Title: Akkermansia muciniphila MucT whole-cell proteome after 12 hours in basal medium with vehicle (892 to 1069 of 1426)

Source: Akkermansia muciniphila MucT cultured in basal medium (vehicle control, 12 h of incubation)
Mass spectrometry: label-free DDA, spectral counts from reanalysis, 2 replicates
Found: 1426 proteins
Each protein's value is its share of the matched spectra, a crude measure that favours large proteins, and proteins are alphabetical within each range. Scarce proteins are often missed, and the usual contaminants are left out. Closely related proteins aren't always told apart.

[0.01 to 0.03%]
alr1 Alanine racemase [A0A6N2SA37]
AMLFYP55_00332 3D domain protein [A0A6N2RE20]
AMLFYP55_01837 Uncharacterized protein [A0A6N2RYX0]
bioA Adenosylmethionine-8-amino-7-oxononanoate aminotransferase [A0AAP8NN84]
bioD ATP-dependent dethiobiotin synthetase BioD [A0AAP8NMN7]
clpX ATP-dependent Clp protease ATP-binding subunit ClpX [A0A2N8HAZ7]
coaD Phosphopantetheine adenylyltransferase [A0A6N2UFU1]
cobQ Cobyric acid synthase [A0AAX0WLD8]
csbC Putative metabolite transport protein CsbC [A0A6N2R2U8]
CXT95_00130 Uncharacterized protein [A0AAX0WP83]
CXT95_00290 NlpC/P60 domain-containing protein [A0AAX0WNJ7]
CXT95_00540 Group 1 glycosyl transferase [A0AAX0WMJ0]
CXT95_00710 N-acetyltransferase domain-containing protein [A0AAX0WMW7]
CXT95_00755 GTP cyclohydrolase 1 type 2 homolog [A0AAX0WRG8]
CXT95_01295 Ureidoglycolate lyase [A0AAX0WLX9]
CXT95_01335 Universal stress protein [A0A2N8IJ77]
CXT95_01365 Carbohydrate kinase [A0AAX0WN23]
CXT95_01500 Fmu (Sun) domain-containing protein [A0AAX0WNF3]
CXT95_01600 Agmatine deiminase family protein [A0AAX0WMG3]
CXT95_01710 VWFA domain-containing protein [A0AAX0WM42]
CXT95_01715 SLA1 homology domain-containing protein [A0AAX0WNL9]
CXT95_01955 GNAT family N-acetyltransferase [A0AAX0WMT9]
CXT95_02000 Sel1 repeat family protein [A0AAP8NR42]
CXT95_02100 Sel1 repeat family protein [A0AAX0WNQ5]
CXT95_02130 Efflux RND transporter periplasmic adaptor subunit [A0AAX0WPF8]
CXT95_02255 Cysteine desulfurase [A0AAX0WNT1]
CXT95_02300 Beta-lactamase [A0AAX0WMD2]
CXT95_02320 phosphoglycolate phosphatase [A0AAX0WNQ6]
CXT95_02330 peptidoglycan glycosyltransferase [A0AAX0WNV6]
CXT95_02405 Uncharacterized protein [A0AAX0WLS0]
CXT95_02415 HEAT repeat domain-containing protein [A0AAX0WPL8]
CXT95_02650 Nucleoid-associated protein CXT95_02650 [A0A2N8IRY5]
CXT95_02665 TonB C-terminal domain-containing protein [A0AAX0WLU5]
CXT95_02860 Transcriptional regulator [A0AAX0WM10]
CXT95_02920 Sulfatase-modifying factor enzyme domain-containing protein [A0AAX0WPT9]
CXT95_02935 Calcineurin-like phosphoesterase domain-containing protein [A0AAX0WPQ1]
CXT95_02970 Uncharacterized protein [A0A2N8IFL1]
CXT95_03135 Sulfatase [A0AAX0WLA0]
CXT95_03150 DUF2851 family protein [A0AAX0WMI6]
CXT95_03315 CHASE2 domain-containing protein [A0AAX0WKQ6]
CXT95_03420 Adenosylcobinamide kinase [A0AAX0WLC5]
CXT95_03460 Replication-associated recombination protein A [A0AAX0WNU9]
CXT95_03515 Phosphatidylserine decarboxylase [A0AAX0WLL0]
CXT95_03555 DAGKc domain-containing protein [A0AAX0WQ31]
CXT95_03895 DNA-directed RNA polymerase subunit omega [A0A2N8IAL0]
CXT95_04005 DNA 3'-5' helicase [A0AAX0WLP8]
CXT95_04490 Ribosomal RNA small subunit methyltransferase E [A0AAX0WLX0]
CXT95_04515 Uncharacterized protein [A0AAX0WLZ3]
CXT95_04780 Uncharacterized protein [A0AAX0WM38]
CXT95_05230 Collagenase-like protease [A0AAX0WQV1]
CXT95_05320 YqgE/AlgH family protein [A0A2N8IZH1]
CXT95_05355 HPr family phosphocarrier protein [A0A2N8I1P3]
CXT95_05390 LicD/FKTN/FKRP nucleotidyltransferase domain-containing protein [A0AAX0WR21]
CXT95_05425 Uncharacterized protein [A0AAX0WME9]
CXT95_05815 Rhomboid family intramembrane serine protease [A0AAX0WJN4]
CXT95_06185 Sodium:proton exchanger [A0A2N8I6D2]
CXT95_07285 Uncharacterized protein [A0AAX0WJV5]
CXT95_07645 DUF5069 domain-containing protein [A0A2N8I6R8]
CXT95_07690 Uncharacterized protein [A0AAX0WLG1]
CXT95_07830 GNAT family N-acetyltransferase [A0AAX0WKC5]
CXT95_07875 Uncharacterized protein [A0AAX0WIW0]
CXT95_08285 Tetratricopeptide repeat protein [A0AAX0WK40]
CXT95_08315 N-acetyltransferase [A0A2N8IN49]
CXT95_08365 Ketoreductase domain-containing protein [A0AAX0WLI1]
CXT95_08425 Uncharacterized protein [A0AAX0WKE5]
CXT95_08555 YjgP/YjgQ family permease [A0A2N8ITG4]
CXT95_08590 histidine kinase [A0AAX0WKI5]
CXT95_08650 Uncharacterized protein [A0A2N8ITC9]
CXT95_08690 DUF4332 domain-containing protein [A0AAX0WKG6]
CXT95_09320 Transposase IS200-like domain-containing protein [A0AAX0WLQ3]
CXT95_09450 MarR family transcriptional regulator [A0A2N8HYS9]
CXT95_09465 MBL fold metallo-hydrolase [A0AAX0WM05]
CXT95_09535 Rrf2 family transcriptional regulator [A0A2N8ITB0]
CXT95_09685 S-adenosylmethionine-dependent methyltransferase domain-containing protein [A0AAX0WHQ7]
CXT95_10135 Glycosyltransferase family 25 protein [A0AAX0WIC7]
CXT95_10220 Cytochrome c domain-containing protein [A0AAX0WJW8]
CXT95_10230 Cytochrome c domain-containing protein [A0A2N8HYE2]
CXT95_10250 Glycosyl hydrolase [A0AAX0WMD8]
CXT95_10305 2-dehydropantoate 2-reductase [A0AAX0WIH4]
CXT95_10375 Deoxyguanosinetriphosphate triphosphohydrolase [A0AAX0WHM5]
CXT95_10390 Anti sigma-E protein RseA N-terminal domain-containing protein [A0AAX0WIJ1]
CXT95_10395 Sigma-70 family RNA polymerase sigma factor [A0A2N8I976]
CXT95_10550 beta-N-acetylhexosaminidase [A0AAX0WIX9]
CXT95_10595 Flavodoxin family protein [A0AAX0WHU7]
CXT95_10600 Gamma-carboxymuconolactone decarboxylase [A0AAX0WKD0]
CXT95_10625 Alpha/beta hydrolase [A0AAX0WIY4]
CXT95_10630 Aldo/keto reductase [A0A2N8I8K0]
CXT95_10700 Tetratricopeptide repeat protein [A0AAX0WI80]
CXT95_10705 DUF3592 domain-containing protein [A0AAX0WIZ9]
CXT95_10780 Uncharacterized protein [A0AAX0WJ62]
CXT95_10980 Aerotolerance regulator N-terminal domain-containing protein [A0AAX0WIL5]
CXT95_11075 Sulfatase [A0AAX0WHB9]
CXT95_11470 Alpha-1,2-fucosyltransferase [A0AAX0WL36]
CXT95_11480 SGNH/GDSL hydrolase family protein [A0AAX0WHA1]
CXT95_11565 Bifunctional metallophosphatase/5'-nucleotidase [A0A2N8IQ44]
CXT95_11605 Cupin domain-containing protein [A0A2N8IQ33]
CXT95_11695 Putative beta-lactamase-inhibitor-like PepSY-like domain-containing protein [A0AAX0WHZ8]
CXT95_11895 YidE/YbjL duplication [A0AAX0WHZ4]
CXT95_11905 HU family DNA-binding protein [A0AAX0WI53]
CXT95_11975 Sodium-independent anion transporter [A0A2N8IPV2]
CXT95_11990 Sialate O-acetylesterase domain-containing protein [A0AAX0WI64]
CXU09_00105 Phosphomannomutase [A0AAP8NNX1]
CXU09_00150 Solute-binding protein family 5 domain-containing protein [A0AAP8TA39]
CXU09_00725 non-specific serine/threonine protein kinase [A0AAP8TA70]
CXU09_01090 protein-tyrosine-phosphatase [A0A2N8I2J7]
CXU09_01395 Phosphate transporter [A0AAP8NN62]
CXU09_01605 TIGR00268 family protein [A0AAP8NNS7]
CXU09_01645 tRNA-dihydrouridine synthase [A0A2N8J080]
CXU09_01790 PD-(D/E)XK endonuclease-like domain-containing protein [A0AAP8NNU4]
CXU09_02235 Exosortase-associated EpsI family protein [A0AAP8TAF1]
CXU09_02415 CBM6 domain-containing protein [A0AAP8TAD3]
CXU09_02485 N-acetylneuraminate epimerase [A0AAP8NNN5]
CXU09_03055 L-serine dehydratase [A0AAP8TAP8]
CXU09_03495 Protein kinase domain-containing protein [A0AAP8NLD0]
CXU09_04815 D-alanyl-D-alanine carboxypeptidase [A0AAP8NLX8]
CXU09_04900 PDZ domain-containing protein [A0AAP8NLR4]
CXU09_05035 Transcriptional repressor [A0A2N8IG39]
CXU09_05115 dTDP-4-amino-4,6-dideoxygalactose transaminase [A0AAP8NM54]
CXU09_05635 Serine/threonine protein phosphatase [A0AAP8NM97]
CXU09_05670 G domain-containing protein [A0AAP8NNG0]
CXU09_06260 Mannose-1-phosphate guanyltransferase C-terminal domain-containing protein [A0AAP8NL73]
CXU09_06565 Fucosyltransferase C-terminal domain-containing protein [A0AAP8T998]
CXU09_06580 Glycosyltransferase 2-like domain-containing protein [A0AAP8NKZ6]
CXU09_06595 Glycosyltransferase family 2 protein [A0A2N8HZZ2]
CXU09_06860 D-3-phosphoglycerate dehydrogenase [A0AAP8NL15]
CXU09_06955 Autotransporter domain-containing protein [A0AAP8NL36]
CXU09_07840 D-ribose pyranase [A0AAP8NLY9]
CXU09_08515 Uncharacterized protein [A0AAP8NM75]
CXU09_09045 Uncharacterized protein [A0AAP8NKD5]
CXU09_09125 beta-N-acetylhexosaminidase [A0AAP8NKE7]
CXU09_09820 Uncharacterized protein [A0A2N8HYX6]
CXU09_10120 dITP/XTP pyrophosphatase [A0AAP8NL13]
CXU09_10570 MmcQ/YjbR family DNA-binding protein [A0AAP8T8G1]
CXU09_10640 Mucin-associated surface protein (MASP) [A0AAP8T8P4]
CXU09_10960 Magnesium transport protein CorA [A0AAP8NJL2]
CXU22_05680 Uncharacterized protein [A0A2N8HDU9]
CXU22_05870 dTDP-glucose 4,6-dehydratase [A0A2N8HDW2]
CXU22_09890 Uncharacterized protein [A0A2N8HAS6]
dapF Diaminopimelate epimerase [A0A6N2RRN2]
dxr 1-deoxy-D-xylulose 5-phosphate reductoisomerase [A0AAX0WMG1]
fucK L-fuculokinase [A0AAX0WI47]
gmhA Phosphoheptose isomerase [A0AAX0WK88]
gpmA 2,3-bisphosphoglycerate-dependent phosphoglycerate mutase [A0AAX0WKQ9]
gpsA Glycerol-3-phosphate dehydrogenase [A0AAP8NL60]
hemL Glutamate-1-semialdehyde 2,1-aminomutase [A0A6N2R493]
hisC2 Histidinol-phosphate aminotransferase [A0A6N2RWB0]
hldE Bifunctional protein HldE [A0A2N8HG50]
hprK HPr kinase/phosphorylase [A0A2N8HBL6]
hrpB ATP-dependent helicase HrpB [A0A2N8HCJ6]
infA Translation initiation factor IF-1 [A0A2N8IRZ5]
ispE 4-diphosphocytidyl-2-C-methyl-D-erythritol kinase [A0AAX0WI08]
lgt Phosphatidylglycerol--prolipoprotein diacylglyceryl transferase [A0AAP8NM62]
lpxD UDP-3-O-acylglucosamine N-acyltransferase [A0A2N8I154]
mutL DNA mismatch repair protein MutL [A0A2N8HE66]
nnrD ADP-dependent (S)-NAD(P)H-hydrate dehydratase [A0AAX0WL14]
nrdJ Vitamin B12-dependent ribonucleotide reductase [A0A6N2SN94]
nspC Carboxynorspermidine/carboxyspermidine decarboxylase [A0AAP8NNK9]
nuoB NADH-quinone oxidoreductase subunit B [A0A2N8HDR3]
nuoC NADH-quinone oxidoreductase subunit C [A0AAP8NKW1]
pdxH Pyridoxamine 5'-phosphate oxidase [A0AAP8TAH1]
priA Replication restart protein PriA [A0A2N8HDY8]
purL Phosphoribosylformylglycinamidine synthase subunit PurL [A0A2N8HGM9]
purN Phosphoribosylglycinamide formyltransferase [A0AAX0WJR2]
pyrR Bifunctional protein PyrR [A0A2N8HE61]
queA S-adenosylmethionine:tRNA ribosyltransferase-isomerase [A0AAP8T9B7]
recN DNA repair protein RecN [A0A2N8HAI1]
ribD Riboflavin biosynthesis protein RibD [A0AAX0WID4]
rlmCD 23S rRNA (Uracil-C(5))-methyltransferase RlmCD [A0A6N2UYY4]
rlmN Probable dual-specificity RNA methyltransferase RlmN [A0A2N8HG61]
rnd Ribonuclease D [A0A6N2T9Z2]
rsfS Ribosomal silencing factor RsfS [A0A2N8HGL2]
ruvB Holliday junction branch migration complex subunit RuvB [A0AAX0WLZ4]
sipV Signal peptidase I [A0A6N2TW81]
smpB SsrA-binding protein [A0A2N8I2V7]
thyA Thymidylate synthase [A0A2N8HBR7]
tmk Thymidylate kinase [A0AAP8NKS7]
trmB tRNA (guanine-N(7)-)-methyltransferase [A0A2N8IHJ8]
truA tRNA pseudouridine synthase A [A0AAX0WKY7]